== CLPD, Chaperone protein ClpD, chloroplastic, Arabidopsis thaliana [P42762] ==

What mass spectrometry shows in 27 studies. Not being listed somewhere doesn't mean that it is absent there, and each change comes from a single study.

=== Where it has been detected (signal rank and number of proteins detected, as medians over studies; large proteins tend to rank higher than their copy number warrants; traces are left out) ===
  seedling (Arabidopsis thaliana with Actinacidiphila bryophytorum): #620 of 2400 (1 study)
  seedling (Arabidopsis thaliana with Actinacidiphila cocklensis): #620 of 2400 (1 study)
  shoot: #1600 of 6000 (3 studies, 1200 to 2700)
  seedling: #1700 of 5300 (8 studies, middle half 800 to 2900)
  leaf epidermis: #1500 of 3700 (1 study)
  leaf epidermis (Arabidopsis thaliana with Fusarium graminearum): #1800 of 3600 (1 study)
  leaf: #1800 of 3100 (6 studies, 1100 to 2700)
  whole plant: #2500 of 4800 (4 studies, 2300 to 4600)
  root: #4200 of 7100 (2 studies, 4000 to 4400)
  seed: #4800 of 7800 (1 study)

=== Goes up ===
  24 h white light vs 0 h (etiolated) [whole seedlings of Arabidopsis thaliana Col-0 grown 3 days in the dark]: 3.8× (n=3)
  48 h white light vs 0 h (etiolated) [whole seedlings of Arabidopsis thaliana Col-0 grown 3 days in the dark]: 4.4× (n=3)
  72 h white light vs 0 h (etiolated) [whole seedlings of Arabidopsis thaliana Col-0 grown 3 days in the dark]: 5.4× (n=3)
  96 h white light vs 0 h (etiolated) [whole seedlings of Arabidopsis thaliana Col-0 grown 3 days in the dark]: 4× (n=3)
  snap33-1 mutant vs wild type [12-day-old Arabidopsis thaliana seedlings]: 1.9× (n=3)
  carbon starvation vs control with carbon [Arabidopsis thaliana Col-0 plants]: 1.9× (n=4)
  nitrogen starvation vs control with nitrogen [Arabidopsis thaliana Col-0 plants]: 1.9× (n=4)
  carbon starvation vs control with carbon, in atg5 knockout [Arabidopsis thaliana plants]: 6.3× (n=4)
  nitrogen starvation vs control with nitrogen, in atg5 knockout [Arabidopsis thaliana plants]: 1.8× (n=4); this study has 4 more such comparisons

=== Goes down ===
  imbibed (48 h) vs after-ripened seeds, monosomal fraction [seeds of Arabidopsis thaliana accession Col-0]: 3.9× (n=3)
  imbibed (48 h) vs after-ripened seeds, monosomal fraction [seeds of Arabidopsis thaliana accession Cvi-0]: 5.4× (n=3)